Title: tdh L-threonine 3-dehydrogenase, Bacillus subtilis [O31776]

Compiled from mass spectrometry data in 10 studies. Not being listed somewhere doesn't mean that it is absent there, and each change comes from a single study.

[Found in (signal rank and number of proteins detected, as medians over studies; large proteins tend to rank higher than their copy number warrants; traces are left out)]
- cultured cells: no. 640 of 1700 (6 studies, 500 to 1400)
- spores: no. 1100 of 1800 (1 study)

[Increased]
- 60 min at 54 °C vs before heat shock, wild type, in Bacillus subtilis cultures grown in LB medium at 37 °C: 3.1x (n=3)
- transition phase vs late exponential phase, wild type, in Bacillus subtilis 168 cells grown in LB: 5.7x (n=4)
- transition phase vs late exponential phase, ymcA deletion, in Bacillus subtilis 168 cells grown in LB: 7.8x (n=4)
- transition phase vs late exponential phase, (p)ppGpp0 mutant, in Bacillus subtilis 168 cells grown in LB: 3.4x (n=4)
- transition phase vs late exponential phase, (p)ppGpp0 ymcA double mutant, in Bacillus subtilis 168 cells grown in LB: quantified only in ppGpp0 ΔymcA transition (n=4)

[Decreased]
- subtilin-induced IsaA production (2 h) vs non-induced, in cytosolic fraction of Bacillus subtilis 168 carrying pRAG3::isaA grown in LB medium: quantified only in non-induced (n=3)
- 3% ethanol (60 min) vs untreated, in rsbRA/rsbS stop-codon strain, in Bacillus subtilis PY79 cells with stop codons in rsbRA and rsbS and deletion of other stressosome components: quantified only in Stop untreated (n=3)
- ymcA deletion vs (p)ppGpp0 parent, late exponential phase, in Bacillus subtilis 168 cells grown in LB: quantified only in ppGpp0 late exp. (n=4)
- 20 h vs 8 h of biofilm growth, in pellicle biofilm of Bacillus subtilis NCIB 3610: quantified only in 8 h (n=3)